**Zea mays LOC100284127 – Peroxisomal multifunctional enzyme type 2**

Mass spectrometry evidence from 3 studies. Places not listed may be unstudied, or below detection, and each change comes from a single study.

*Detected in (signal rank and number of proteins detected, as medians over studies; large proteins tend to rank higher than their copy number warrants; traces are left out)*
- root  rank 1400 of 5200 (1 study)

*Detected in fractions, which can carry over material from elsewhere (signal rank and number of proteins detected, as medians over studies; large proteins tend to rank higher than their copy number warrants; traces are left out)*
- leaf, depleted of abundant proteins  rank 280 of 2100 (1 study)

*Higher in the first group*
- PEG osmotic stress vs control in tolerant line — leaves of popcorn maize seedlings of the osmotic-tolerant inbred line 1824-2 — 2.4× (n=3)